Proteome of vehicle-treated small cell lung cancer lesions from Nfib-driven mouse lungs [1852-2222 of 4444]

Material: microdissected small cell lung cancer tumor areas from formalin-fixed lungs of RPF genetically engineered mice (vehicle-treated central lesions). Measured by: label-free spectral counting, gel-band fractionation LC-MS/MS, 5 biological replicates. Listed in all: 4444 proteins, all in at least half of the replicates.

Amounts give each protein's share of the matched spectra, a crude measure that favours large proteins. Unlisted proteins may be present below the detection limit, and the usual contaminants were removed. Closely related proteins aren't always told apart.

1852. Map2k4 – Dual specificity mitogen-activated protein kinase kinase 4; 93 ppm
1853. Fkbp2 – Peptidyl-prolyl cis-trans isomerase FKBP2; 93 ppm
1854. Asah1 – Acid ceramidase; 93 ppm
1855. Mapk14 – Mitogen-activated protein kinase 14; 93 ppm
1856. Ipo4 – Importin-4; 93 ppm
1857. Dctn4 – Dynactin subunit 4; 93 ppm
1858. Bcap31 – B-cell receptor-associated protein 31; 93 ppm
1859. Ahdc1 – Transcription factor Gibbin; 93 ppm
1860. Aldh1l2 – Mitochondrial 10-formyltetrahydrofolate dehydrogenase; 93 ppm
1861. Eed – Polycomb protein EED; 93 ppm
1862. Kmt2a – Histone-lysine N-methyltransferase 2A; 93 ppm
1863. Nup107 – Nuclear pore complex protein Nup107; 93 ppm, detected in 4 of 5
1864. Pgam2 – Phosphoglycerate mutase 2; 92 ppm
1865. Gmfb – Glia maturation factor beta; 92 ppm
1866. Sftpb – Pulmonary surfactant-associated protein B; 92 ppm
1867. Wbp2 – WW domain-binding protein 2; 92 ppm
1868. Serpina6 – Corticosteroid-binding globulin; 92 ppm
1869. Plxnb2/Plxnc1/Plxnd1 – Plexin-B2; 91 ppm
1870. Acot2 – Acyl-coenzyme A thioesterase 2, mitochondrial; 91 ppm
1871. Nek7/Nek6 – Serine/threonine-protein kinase Nek7; 91 ppm
1872. Lgals3bp – Galectin-3-binding protein; 91 ppm
1873. Ndufa2 – NADH dehydrogenase [ubiquinone] 1 alpha subcomplex subunit 2; 91 ppm
1874. Sap18 – Histone deacetylase complex subunit SAP18; 91 ppm
1875. Rbm22 – Pre-mRNA-splicing factor RBM22; 91 ppm
1876. Arfgef1 – Brefeldin A-inhibited guanine nucleotide-exchange protein 1; 91 ppm
1877. Rab21 – Ras-related protein Rab-21; 90 ppm
1878. Dhx29 – ATP-dependent RNA helicase DHX29; 90 ppm
1879. Hexb – Beta-hexosaminidase subunit beta; 90 ppm
1880. Smarcad1 – SWI/SNF-related matrix-associated actin-dependent regulator of chromatin subfamily A containing DEAD/H box 1; 90 ppm
1881. Ythdc1 – YTH domain-containing protein 1; 90 ppm
1882. S100a11 – Protein S100-A11; 90 ppm
1883. Apoa2 – Apolipoprotein A-II; 90 ppm
1884. Eno3 – Beta-enolase; 90 ppm
1885. Rab5a – Ras-related protein Rab-5A; 90 ppm
1886. Ncbp2 – Nuclear cap-binding protein subunit 2; 90 ppm
1887. Parva – Alpha-parvin; 90 ppm
1888. Phf2 – Lysine-specific demethylase PHF2; 90 ppm
1889. Cadps – Calcium-dependent secretion activator 1; 90 ppm
1890. Ncbp3 – Nuclear cap-binding protein subunit 3; 90 ppm
1891. Arl8b – ADP-ribosylation factor-like protein 8B; 90 ppm
1892. Chaf1b – Chromatin assembly factor 1 subunit B; 90 ppm
1893. Ccdc47 – PAT complex subunit CCDC47; 90 ppm
1894. Fkbp15 – FK506-binding protein 15; 89 ppm, detected in 4 of 5
1895. Qsox1 – Sulfhydryl oxidase 1; 89 ppm
1896. Pdcd11 – Protein RRP5 homolog; 89 ppm
1897. Tbcb – Tubulin-folding cofactor B; 89 ppm
1898. Anln – Anillin; 89 ppm
1899. Ngp – Neutrophilic granule protein; 89 ppm
1900. Pcyox1l – Prenylcysteine oxidase 1-like; 89 ppm
1901. Bcas2 – Pre-mRNA-splicing factor SPF27; 89 ppm
1902. Nebl – LIM zinc-binding domain-containing Nebulette; 89 ppm
1903. Ap3b1 – AP-3 complex subunit beta-1; 89 ppm
1904. Rock2 – Rho-associated protein kinase 2; 89 ppm, detected in 4 of 5
1905. Lnpk – Endoplasmic reticulum junction formation protein lunapark; 89 ppm
1906. Tmod3 – Tropomodulin-3; 89 ppm
1907. Dnajc2 – DnaJ homolog subfamily C member 2; 89 ppm
1908. Scarb2 – Lysosome membrane protein 2; 89 ppm
1909. Cdca8 – Borealin; 89 ppm
1910. Tubb2a – Tubulin beta-2A chain; 89 ppm
1911. Smarcb1 – SWI/SNF-related matrix-associated actin-dependent regulator of chromatin subfamily B member 1; 88 ppm
1912. Cdk11b/Ptk6 – Cyclin-dependent kinase 11B; 88 ppm
1913. Maz – Myc-associated zinc finger protein; 88 ppm
1914. Pqbp1 – Polyglutamine-binding protein 1; 88 ppm
1915. Ndufa6 – NADH dehydrogenase [ubiquinone] 1 alpha subcomplex subunit 6; 87 ppm
1916. Ogfr – Opioid growth factor receptor; 87 ppm
1917. Emilin1 – EMILIN-1; 87 ppm
1918. Cdh13 – Cadherin-13; 87 ppm
1919. Ap3m1 – AP-3 complex subunit mu-1; 87 ppm
1920. Pam – Peptidyl-glycine alpha-amidating monooxygenase; 87 ppm
1921. Asrgl1 – Isoaspartyl peptidase/L-asparaginase; 87 ppm
1922. Ints1 – Integrator complex subunit 1; 87 ppm
1923. Dynlrb1 – Dynein light chain roadblock-type 1; 87 ppm
1924. Cpne1 – Copine-1; 87 ppm
1925. Pitpna – Phosphatidylinositol transfer protein alpha isoform; 87 ppm
1926. Fbxo22 – F-box only protein 22; 87 ppm
1927. Nifk – MKI67 FHA domain-interacting nucleolar phosphoprotein; 87 ppm
1928. Crnkl1 – Crooked neck-like protein 1; 87 ppm
1929. Dnajb6/Dnajb7 – DnaJ homolog subfamily B member 6; 87 ppm
1930. Stat5b – Signal transducer and activator of transcription 5B; 87 ppm
1931. F13a1 – Coagulation factor XIII A chain; 87 ppm
1932. Apoo – MICOS complex subunit Mic26; 86 ppm
1933. Rif1 – Telomere-associated protein RIF1; 86 ppm
1934. Zc3h15 – Zinc finger CCCH domain-containing protein 15; 86 ppm
1935. Ankfy1 – Rabankyrin-5; 86 ppm
1936. Uba6 – Ubiquitin-like modifier-activating enzyme 6; 86 ppm
1937. Mrto4 – mRNA turnover protein 4 homolog; 86 ppm
1938. Nucb2 – Nucleobindin-2; 86 ppm
1939. Col4a2 – Collagen alpha-2(IV) chain; 86 ppm
1940. Hspa1a/Hspa1b – Heat shock 70 kDa protein 1A; 86 ppm, detected in 4 of 5
1941. Aspscr1 – Tether containing UBX domain for GLUT4; 86 ppm
1942. Spag9 – C-Jun-amino-terminal kinase-interacting protein 4; 86 ppm
1943. Txndc12 – Thioredoxin domain-containing protein 12; 86 ppm
1944. Riox2 – Ribosomal oxygenase 2; 86 ppm
1945. Acyp1 – Acylphosphatase-1; 86 ppm
1946. RtcA – RNA 3'-terminal phosphate cyclase; 86 ppm
1947. Abraxas2 – BRISC complex subunit Abraxas 2; 86 ppm
1948. Rraga/Rragb – Ras-related GTP-binding protein A; 86 ppm
1949. Cd9 – CD9 antigen; 86 ppm
1950. Ncln – BOS complex subunit NCLN; 86 ppm
1951. Atp6v1g1 – V-type proton ATPase subunit G 1; 86 ppm
1952. Pon3 – Serum paraoxonase/lactonase 3; 85 ppm
1953. Diaph1 – Protein diaphanous homolog 1; 85 ppm
1954. Dhrs4 – Dehydrogenase/reductase SDR family member 4; 85 ppm
1955. Tut4 – Terminal uridylyltransferase 4; 85 ppm
1956. Srpk1/Srpk3 – SRSF protein kinase 1; 85 ppm
1957. Agap3 – Arf-GAP with GTPase, ANK repeat and PH domain-containing protein 3; 85 ppm
1958. Igkc – Immunoglobulin kappa constant; 85 ppm
1959. Ufc1 – Ubiquitin-fold modifier-conjugating enzyme 1; 85 ppm
1960. Lamtor1 – Ragulator complex protein LAMTOR1; 85 ppm
1961. Mms19 – MMS19 nucleotide excision repair protein homolog; 85 ppm
1962. Rfx3 – Transcription factor RFX3; 85 ppm
1963. Aldh1b1 – Aldehyde dehydrogenase X, mitochondrial; 85 ppm
1964. Dcakd – Dephospho-CoA kinase domain-containing protein; 85 ppm
1965. Eln – Elastin; 85 ppm
1966. Ndufa7 – NADH dehydrogenase [ubiquinone] 1 alpha subcomplex subunit 7; 84 ppm
1967. Map1s – Microtubule-associated protein 1S; 83 ppm
1968. Hmg20a – High mobility group protein 20A; 83 ppm
1969. Ppip5k2/Ppip5k1 – Inositol hexakisphosphate and diphosphoinositol-pentakisphosphate kinase 2; 83 ppm
1970. Rhog – Rho-related GTP-binding protein RhoG; 83 ppm
1971. Abhd12 – Lysophosphatidylserine lipase ABHD12; 83 ppm
1972. Nat10 – RNA cytidine acetyltransferase; 83 ppm
1973. Tomm22 – Mitochondrial import receptor subunit TOM22 homolog; 83 ppm
1974. Colgalt1 – Procollagen galactosyltransferase 1; 83 ppm
1975. Chchd6 – MICOS complex subunit Mic25; 83 ppm
1976. Chchd2 – Coiled-coil-helix-coiled-coil-helix domain-containing protein 2; 83 ppm
1977. Emc1 – ER membrane protein complex subunit 1; 83 ppm
1978. Brd2 – Bromodomain-containing protein 2; 83 ppm
1979. Gatd3 – Glutamine amidotransferase-like class 1 domain-containing protein 3, mitochondrial; 83 ppm
1980. Cdk5 – Cyclin-dependent kinase 5; 83 ppm
1981. Myo1d – Unconventional myosin-Id; 83 ppm, detected in 4 of 5
1982. Fau – Ubiquitin-like FUBI-ribosomal protein eS30 fusion protein; 82 ppm
1983. Xdh – Xanthine dehydrogenase/oxidase; 82 ppm, detected in 4 of 5
1984. Grpel1 – GrpE protein homolog 1, mitochondrial; 82 ppm
1985. Rnf181 – E3 ubiquitin-protein ligase RNF181; 82 ppm
1986. Hspa14 – Heat shock 70 kDa protein 14; 82 ppm
1987. Znf638 – Zinc finger protein 638; 82 ppm
1988. Plin3 – Perilipin-3; 82 ppm
1989. Serpinb1a/Serpinb1b/Serpinb1c/… – Leukocyte elastase inhibitor A; 82 ppm
1990. Smad2/Smad3/Smad9 – Mothers against decapentaplegic homolog 2; 82 ppm
1991. Eefsec – Selenocysteine-specific elongation factor; 82 ppm
1992. Sec13 – Protein SEC13 homolog; 82 ppm
1993. Dclk2 – Serine/threonine-protein kinase DCLK2; 82 ppm
1994. Fam98a – Protein FAM98A; 82 ppm
1995. Anapc5 – Anaphase-promoting complex subunit 5; 82 ppm
1996. Ehmt2 – Histone-lysine N-methyltransferase EHMT2; 82 ppm
1997. Samd1 – Sterile alpha motif domain-containing protein 1; 82 ppm
1998. Rheb – GTP-binding protein Rheb; 82 ppm
1999. Gclm – Glutamate--cysteine ligase regulatory subunit; 82 ppm
2000. Pcyox1 – Prenylcysteine oxidase 1; 82 ppm
2001. Ndufaf2 – NADH dehydrogenase [ubiquinone] 1 alpha subcomplex assembly factor 2; 81 ppm
2002. Ighg2b – Immunoglobulin heavy constant gamma 2B; 81 ppm, detected in 4 of 5
2003. Rbp4 – Retinol-binding protein 4; 81 ppm
2004. Ptms – Parathymosin; 81 ppm
2005. Stt3b – Dolichyl-diphosphooligosaccharide--protein glycosyltransferase subunit STT3B; 81 ppm
2006. Mogs – Mannosyl-oligosaccharide glucosidase; 81 ppm
2007. Smc6 – Structural maintenance of chromosomes protein 6; 81 ppm
2008. Erap1 – Endoplasmic reticulum aminopeptidase 1; 81 ppm
2009. Yrdc – Threonylcarbamoyl-AMP synthase; 81 ppm
2010. Sparcl1 – SPARC-like protein 1; 80 ppm
2011. Cxadr – Coxsackievirus and adenovirus receptor homolog; 80 ppm
2012. Gpd1l – Glycerol-3-phosphate dehydrogenase 1-like protein; 80 ppm
2013. Cmtr1 – Cap-specific mRNA (nucleoside-2'-O-)-methyltransferase 1; 79 ppm
2014. Ppil4 – Peptidyl-prolyl cis-trans isomerase-like 4; 79 ppm
2015. Grhpr – Glyoxylate reductase/hydroxypyruvate reductase; 79 ppm
2016. Ociad1 – OCIA domain-containing protein 1; 79 ppm
2017. Tiprl – TIP41-like protein; 79 ppm
2018. Eno2 – Gamma-enolase; 79 ppm
2019. Gpd1 – Glycerol-3-phosphate dehydrogenase [NAD(+)], cytoplasmic; 79 ppm
2020. Mocs3 – Adenylyltransferase and sulfurtransferase MOCS3; 79 ppm
2021. Ppm1a – Protein phosphatase 1A; 79 ppm
2022. Bod1l – Biorientation of chromosomes in cell division protein 1-like 1; 79 ppm
2023. Septin8 – Septin-8; 79 ppm
2024. Htatsf1 – 17S U2 SnRNP complex component HTATSF1; 79 ppm
2025. Ap3b2 – AP-3 complex subunit beta-2; 79 ppm
2026. Snrpb2 – U2 small nuclear ribonucleoprotein B''; 79 ppm
2027. Ndufa13 – NADH dehydrogenase [ubiquinone] 1 alpha subcomplex subunit 13; 79 ppm
2028. Prune1 – Exopolyphosphatase PRUNE1; 79 ppm
2029. Ythdf2 – YTH domain-containing family protein 2; 79 ppm
2030. Eps15l1 – Epidermal growth factor receptor substrate 15-like 1; 79 ppm
2031. Mtcl2 – Microtubule cross-linking factor 2; 79 ppm
2032. Hgs – Hepatocyte growth factor-regulated tyrosine kinase substrate; 79 ppm
2033. Atxn2 – Ataxin-2; 79 ppm
2034. Rnaseh2b – Ribonuclease H2 subunit B; 79 ppm
2035. Bysl – Bystin; 78 ppm
2036. Bag5 – BAG family molecular chaperone regulator 5; 78 ppm
2037. Cluh – Clustered mitochondria protein homolog; 78 ppm
2038. Ubxn1 – UBX domain-containing protein 1; 78 ppm
2039. Xrcc5 – X-ray repair cross-complementing protein 5; 78 ppm
2040. Ltf – Lactotransferrin; 78 ppm
2041. Vps29 – Vacuolar protein sorting-associated protein 29; 78 ppm
2042. Ppih – Peptidyl-prolyl cis-trans isomerase H; 78 ppm
2043. Igbp1/Igbp1b – Immunoglobulin-binding protein 1; 78 ppm
2044. Ndufs8 – NADH dehydrogenase [ubiquinone] iron-sulfur protein 8, mitochondrial; 78 ppm
2045. Cbfb – Core-binding factor subunit beta; 78 ppm
2046. Ankrd17 – Ankyrin repeat domain-containing protein 17; 78 ppm
2047. Ube2v1 – Ubiquitin-conjugating enzyme E2 variant 1; 78 ppm
2048. Ubxn7 – UBX domain-containing protein 7; 78 ppm
2049. Arpc5 – Actin-related protein 2/3 complex subunit 5; 78 ppm
2050. Ppp2r5c – Serine/threonine-protein phosphatase 2A 56 kDa regulatory subunit gamma isoform; 78 ppm
2051. Ptpn23 – Tyrosine-protein phosphatase non-receptor type 23; 78 ppm
2052. Rrp12 – RRP12-like protein; 78 ppm
2053. Rab18 – Ras-related protein Rab-18; 78 ppm
2054. Hip1 – Huntingtin-interacting protein 1; 78 ppm, detected in 4 of 5
2055. Nelfa – Negative elongation factor A; 77 ppm
2056. Sec23a – Protein transport protein Sec23A; 77 ppm
2057. Ado – 2-aminoethanethiol dioxygenase; 77 ppm
2058. Ephb2/Ephb1 – Ephrin type-B receptor 2; 76 ppm
2059. Sf3b5 – Splicing factor 3B subunit 5; 76 ppm
2060. Gss – Glutathione synthetase; 76 ppm
2061. P01806 – Ig heavy chain V region 441; 75 ppm
2062. Sfxn3 – Sideroflexin-3; 75 ppm
2063. Cul4a – Cullin-4A; 75 ppm
2064. Uap1l1 – UDP-N-acetylhexosamine pyrophosphorylase-like protein 1; 75 ppm, detected in 4 of 5
2065. Phc2 – Polyhomeotic-like protein 2; 75 ppm
2066. Rcor1 – REST corepressor 1; 75 ppm
2067. Fyttd1 – UAP56-interacting factor; 75 ppm
2068. Brix1 – Ribosome biogenesis protein BRX1 homolog; 75 ppm
2069. Scgb1a1 – Uteroglobin; 75 ppm
2070. Snrpg – Small nuclear ribonucleoprotein G; 75 ppm
2071. Nherf1 – Na(+)/H(+) exchange regulatory cofactor NHE-RF1; 75 ppm
2072. Pccb – Propionyl-CoA carboxylase beta chain, mitochondrial; 75 ppm
2073. Gsta4 – Glutathione S-transferase A4; 75 ppm
2074. Thbs1 – Thrombospondin-1; 75 ppm
2075. Capn1 – Calpain-1 catalytic subunit; 75 ppm, detected in 4 of 5
2076. Ddx27 – Probable ATP-dependent RNA helicase DDX27; 75 ppm
2077. Clptm1 – Putative lipid scramblase CLPTM1; 75 ppm
2078. Wdr43 – WD repeat-containing protein 43; 75 ppm
2079. Bola1 – BolA-like protein 1; 75 ppm
2080. Slain2 – SLAIN motif-containing protein 2; 75 ppm
2081. Pfn2 – Profilin-2; 75 ppm
2082. Tom1 – Target of Myb1 membrane trafficking protein; 75 ppm
2083. Asph – Aspartyl/asparaginyl beta-hydroxylase; 75 ppm
2084. Sp3 – Transcription factor Sp3; 75 ppm
2085. Nln – Neurolysin, mitochondrial; 75 ppm
2086. Dnajc3 – DnaJ homolog subfamily C member 3; 75 ppm, detected in 4 of 5
2087. Nhlrc2 – NHL repeat-containing protein 2; 75 ppm
2088. Cadps2 – Calcium-dependent secretion activator 2; 75 ppm, detected in 4 of 5
2089. Gstm5 – Glutathione S-transferase Mu 5; 74 ppm
2090. Col15a1 – Collagen alpha-1(XV) chain; 74 ppm
2091. Gucy1b1 – Guanylate cyclase soluble subunit beta-1; 74 ppm, detected in 4 of 5
2092. Plod3 – Multifunctional procollagen lysine hydroxylase and glycosyltransferase LH3; 74 ppm
2093. Cavin3 – Caveolae-associated protein 3; 74 ppm
2094. Ctr9 – RNA polymerase-associated protein CTR9 homolog; 74 ppm
2095. Prdm16 – Histone-lysine N-methyltransferase PRDM16; 74 ppm
2096. Ddt – D-dopachrome decarboxylase; 74 ppm
2097. Igf2r – Cation-independent mannose-6-phosphate receptor; 74 ppm
2098. Pola2 – DNA polymerase alpha subunit B; 74 ppm
2099. Gda – Guanine deaminase; 74 ppm
2100. Mtcl3 – Microtubule cross-linking factor 3; 74 ppm
2101. Ddx24 – ATP-dependent RNA helicase DDX24; 74 ppm
2102. Uqcrq – Cytochrome b-c1 complex subunit 8; 74 ppm
2103. Zcchc8 – Zinc finger CCHC domain-containing protein 8; 74 ppm
2104. Pdhx – Pyruvate dehydrogenase protein X component, mitochondrial; 74 ppm
2105. Emc2 – ER membrane protein complex subunit 2; 74 ppm
2106. Glul – Glutamine synthetase; 74 ppm
2107. Nosip – Nitric oxide synthase-interacting protein; 74 ppm
2108. Wrnip1 – ATPase WRNIP1; 74 ppm
2109. Dhfr – Dihydrofolate reductase; 74 ppm
2110. Dnttip2 – Deoxynucleotidyltransferase terminal-interacting protein 2; 74 ppm
2111. Ppp4r1 – Serine/threonine-protein phosphatase 4 regulatory subunit 1; 74 ppm
2112. Ufl1 – E3 UFM1-protein ligase 1; 74 ppm
2113. Gripap1 – GRIP1-associated protein 1; 74 ppm, detected in 4 of 5
2114. Lsm6 – U6 snRNA-associated Sm-like protein LSm6; 74 ppm
2115. Ndufs7 – NADH dehydrogenase [ubiquinone] iron-sulfur protein 7, mitochondrial; 73 ppm
2116. Hmgcs1 – Hydroxymethylglutaryl-CoA synthase, cytoplasmic; 73 ppm
2117. Hexa – Beta-hexosaminidase subunit alpha; 72 ppm
2118. Nudcd2 – NudC domain-containing protein 2; 72 ppm
2119. Cwc15 – Spliceosome-associated protein CWC15 homolog; 72 ppm
2120. Nup85 – Nuclear pore complex protein Nup85; 72 ppm
2121. Ppp1r2 – Protein phosphatase inhibitor 2; 72 ppm
2122. Sec63 – Translocation protein SEC63 homolog; 72 ppm
2123. Rps29 – Small ribosomal subunit protein uS14; 72 ppm
2124. Skic8 – Superkiller complex protein 8; 72 ppm
2125. Acot9/Acot10 – Acyl-coenzyme A thioesterase 9, mitochondrial; 72 ppm
2126. Fnta – Protein farnesyltransferase/geranylgeranyltransferase type-1 subunit alpha; 72 ppm
2127. Nudt16l1 – Tudor-interacting repair regulator protein; 72 ppm
2128. Rras2 – Ras-related protein R-Ras2; 72 ppm
2129. Gtf2f1 – General transcription factor IIF subunit 1; 71 ppm
2130. Ddx41 – Probable ATP-dependent RNA helicase DDX41; 71 ppm
2131. Dusp3 – Dual specificity protein phosphatase 3; 71 ppm
2132. H6pd – GDH/6PGL endoplasmic bifunctional protein; 71 ppm
2133. Ndufb5 – NADH dehydrogenase [ubiquinone] 1 beta subcomplex subunit 5, mitochondrial; 71 ppm
2134. Amph – Amphiphysin; 71 ppm
2135. Tnnc1 – Troponin C, slow skeletal and cardiac muscles; 71 ppm
2136. Pin4 – Peptidyl-prolyl cis-trans isomerase NIMA-interacting 4; 71 ppm
2137. Eef1e1 – Eukaryotic translation elongation factor 1 epsilon-1; 71 ppm
2138. Copz1 – Coatomer subunit zeta-1; 71 ppm
2139. Pold3 – DNA polymerase delta subunit 3; 71 ppm
2140. Bag3 – BAG family molecular chaperone regulator 3; 71 ppm
2141. Prkcd/Ddx55/Prkcq – Protein kinase C delta type; 71 ppm, detected in 4 of 5
2142. Ranbp9 – Ran-binding protein 9; 71 ppm
2143. Smc5 – Structural maintenance of chromosomes protein 5; 71 ppm
2144. Ppp6r1 – Serine/threonine-protein phosphatase 6 regulatory subunit 1; 71 ppm, detected in 4 of 5
2145. Cox6a1 – Cytochrome c oxidase subunit 6A1, mitochondrial; 71 ppm
2146. Mrps9 – Small ribosomal subunit protein uS9m; 71 ppm
2147. Mbp – Myelin basic protein; 71 ppm
2148. Tmed4 – Transmembrane emp24 domain-containing protein 4; 71 ppm
2149. Rtf1 – RNA polymerase-associated protein RTF1 homolog; 71 ppm
2150. Tle3 – Transducin-like enhancer protein 3; 71 ppm
2151. Gtf2f2 – General transcription factor IIF subunit 2; 71 ppm
2152. Nup62 – Nuclear pore glycoprotein p62; 71 ppm
2153. Serpina1d – Alpha-1-antitrypsin 1-4; 71 ppm
2154. Pcca – Propionyl-CoA carboxylase alpha chain, mitochondrial; 71 ppm, detected in 4 of 5
2155. Cnot3 – CCR4-NOT transcription complex subunit 3; 71 ppm
2156. Eif2b5 – Translation initiation factor eIF2B subunit epsilon; 71 ppm
2157. Srp14 – Signal recognition particle 14 kDa protein; 70 ppm
2158. Arih1 – E3 ubiquitin-protein ligase ARIH1; 70 ppm
2159. Rprd2 – Regulation of nuclear pre-mRNA domain-containing protein 2; 70 ppm
2160. Stim1 – Stromal interaction molecule 1; 70 ppm
2161. Lypla1 – Acyl-protein thioesterase 1; 70 ppm
2162. Mrpl15 – Large ribosomal subunit protein uL15m; 70 ppm
2163. Crip1 – Cysteine-rich protein 1; 70 ppm
2164. Tapbp – Tapasin; 70 ppm
2165. Prkcb – Protein kinase C beta type; 70 ppm
2166. Plod1 – Procollagen-lysine,2-oxoglutarate 5-dioxygenase 1; 70 ppm
2167. Ube4b – Ubiquitin conjugation factor E4 B; 70 ppm
2168. Dnajc6 – Auxilin; 70 ppm, detected in 4 of 5
2169. Rbm27 – RNA-binding protein 27; 70 ppm
2170. Gipc1/Gipc3 – PDZ domain-containing protein GIPC1; 70 ppm
2171. Pmpcb – Mitochondrial-processing peptidase subunit beta; 70 ppm
2172. Rps27 – Small ribosomal subunit protein eS27; 70 ppm
2173. Lsm4 – U6 snRNA-associated Sm-like protein LSm4; 69 ppm
2174. Ptprf/Ptprd – Receptor-type tyrosine-protein phosphatase F; 69 ppm
2175. P01631 – Ig kappa chain V-II region 26-10; 69 ppm
2176. Bcat1 – Branched-chain-amino-acid aminotransferase, cytosolic; 68 ppm
2177. C1qbp – Complement component 1 Q subcomponent-binding protein, mitochondrial; 68 ppm
2178. Ppp4c – Serine/threonine-protein phosphatase 4 catalytic subunit; 68 ppm
2179. Incenp – Inner centromere protein; 68 ppm
2180. Stam – Signal transducing adapter molecule 1; 68 ppm
2181. Fermt2 – Fermitin family homolog 2; 68 ppm
2182. Psmg1 – Proteasome assembly chaperone 1; 68 ppm
2183. Usp24 – Ubiquitin carboxyl-terminal hydrolase 24; 68 ppm
2184. Sars2 – Serine--tRNA ligase, mitochondrial; 68 ppm
2185. Nt5c3a – Cytosolic 5'-nucleotidase 3A; 68 ppm
2186. Nufip2 – FMR1-interacting protein NUFIP2; 68 ppm
2187. Hmga1 – High mobility group protein HMG-I/HMG-Y; 68 ppm
2188. Ehmt1 – Histone-lysine N-methyltransferase EHMT1; 68 ppm
2189. Prpf39 – Pre-mRNA-processing factor 39; 68 ppm
2190. Adpgk – ADP-dependent glucokinase; 68 ppm
2191. Mtor – Serine/threonine-protein kinase mTOR; 68 ppm, detected in 4 of 5
2192. Abcd3 – ATP-binding cassette sub-family D member 3; 68 ppm, detected in 4 of 5
2193. Chmp2a – Charged multivesicular body protein 2a; 68 ppm
2194. Rpl22l1 – Ribosomal protein eL22-like 1; 68 ppm
2195. Agfg2 – Arf-GAP domain and FG repeat-containing protein 2; 67 ppm
2196. Dpy30 – Protein dpy-30 homolog; 67 ppm
2197. Vps28 – Vacuolar protein sorting-associated protein 28 homolog; 67 ppm
2198. Tbc1d15 – TBC1 domain family member 15; 67 ppm
2199. Hibadh – 3-hydroxyisobutyrate dehydrogenase, mitochondrial; 67 ppm
2200. Rela – Transcription factor p65; 67 ppm
2201. Myl9 – Myosin regulatory light polypeptide 9; 67 ppm
2202. Ap3s1 – AP-3 complex subunit sigma-1; 67 ppm
2203. Snrpd1 – Small nuclear ribonucleoprotein Sm D1; 67 ppm
2204. Rtn3 – Reticulon-3; 67 ppm
2205. Ccnk – Cyclin-K; 67 ppm
2206. Hmgcl/Hmgcll1 – Hydroxymethylglutaryl-CoA lyase, mitochondrial; 67 ppm
2207. Vbp1 – Prefoldin subunit 3; 67 ppm
2208. Ctdspl2 – CTD small phosphatase-like protein 2; 67 ppm
2209. Adprs – ADP-ribosylhydrolase ARH3; 67 ppm
2210. Stk4 – Serine/threonine-protein kinase 4; 67 ppm
2211. Tmsb10 – Thymosin beta-10; 67 ppm
2212. Strn3 – Striatin-3; 67 ppm
2213. Arfip2 – Arfaptin-2; 67 ppm
2214. Lamp2 – Lysosome-associated membrane glycoprotein 2; 67 ppm
2215. Rcn2 – Reticulocalbin-2; 67 ppm
2216. Mmut – Methylmalonyl-CoA mutase, mitochondrial; 67 ppm
2217. Paip1 – Polyadenylate-binding protein-interacting protein 1; 67 ppm
2218. Uqcr10 – Cytochrome b-c1 complex subunit 9; 67 ppm
2219. Eif6 – Eukaryotic translation initiation factor 6; 67 ppm
2220. Man2b1 – Lysosomal alpha-mannosidase; 67 ppm
2221. Eml4 – Echinoderm microtubule-associated protein-like 4; 67 ppm, detected in 4 of 5
2222. Hmgn2 – Non-histone chromosomal protein HMG-17; 67 ppm